## Mus musculus Homeobox protein CDX-2 (Cdx2)

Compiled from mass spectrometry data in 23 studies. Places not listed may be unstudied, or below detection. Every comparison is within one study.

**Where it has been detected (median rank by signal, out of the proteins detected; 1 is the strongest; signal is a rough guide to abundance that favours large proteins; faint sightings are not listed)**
blastocyst — rank 1800 of 5100 (2 studies, 1700 to 2000)
intestinal crypts — rank 1700 of 3800 (2 studies, 1600 to 1900)
cecum — rank 2100 of 4200 (1 study)
posterior presomitic mesoderm — rank 3100 of 7400 (1 study)
gastruloids — rank 2400 of 4400 (1 study)
intestinal organoids — rank 2800 of 5300 (2 studies, 2100 to 3500)
intestinal epithelial cells — rank 3500 of 7300 (1 study)
Paneth cells — rank 2800 of 4600 (1 study)
Paneth cells (Mus musculus with Salmonella enterica) — rank 2900 of 4600 (1 study)
proximal colon — rank 3300 of 5900 (1 study)
small intestine epithelium — rank 3100 of 4900 (1 study)
intestine — rank 4700 of 7800 (2 studies, 4400 to 5000)
colon — rank 5300 of 9400 (2 studies, 5300 to 5400)
anterior presomitic mesoderm — rank 4900 of 7500 (1 study)
colon epithelial cells — rank 4900 of 7300 (2 studies, 4500 to 5300)

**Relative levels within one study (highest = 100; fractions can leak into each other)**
blastocyst 100, morula 6
posterior presomitic mesoderm 100, anterior presomitic mesoderm 30, somites 10

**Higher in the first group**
blastocysts from C57BL/6J female x PWK/PhJ male mice, cultured in vitro from 8-cell embryos vs full-grown oocytes of C57BL/6J female mice | blastocyst vs full-grown oocyte | quantified only in Blastocyst (n=2)
single pre-implantation mouse embryos | mTOR inhibitor (2 days) vs normal E4.5 | 1.8x (n=5)
mouse embryonic stem cell-derived gastruloids | 96 h vs 0 h | quantified only in 96 h (n=3)
mouse embryonic stem cell-derived gastruloids | 120 h vs 0 h | quantified only in 120 h (n=3)
mouse embryonic stem cell-derived gastruloids | 72 h vs 0 h | quantified only in 72 h (n=3)

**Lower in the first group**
EpCAM+ colonic epithelial cells sorted from distal colon of C57BL/6 mice | C. rodentium-attached vs non-attached cells, wild-type infection at 6 dpi | 1.4x (n=3)
mouse EPP2 pancreatic cancer cells with doxycycline-induced Cas9 | Ctu1 knockout vs control, both with 50 nM rapamycin | 1.6x (n=5)

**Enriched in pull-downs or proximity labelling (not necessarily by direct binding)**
streptavidin pull-downs from mouse gastruloids expressing a p300 proximity-labelling fusion | biotin-labelled p300 proximity pull-down vs no-biotin control | 2.1x (n=3)

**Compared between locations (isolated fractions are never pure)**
Mus musculus | distal vs proximal colon epithelium | quantified only in proximal colon (n=4)
FACS-sorted cells from mouse embryonic stem cell-derived gastruloids | BFP-positive vs reporter-negative cells | 9.8x lower (n=3)
FACS-sorted cells from mouse embryonic stem cell-derived gastruloids | RFP-positive vs reporter-negative cells | 9.3x lower (n=3)
Mus musculus | posterior PSM vs anterior PSM | 3.1x higher (n=3)
Mus musculus | somites vs anterior PSM at timepoint 2 | 4.5x lower (n=4)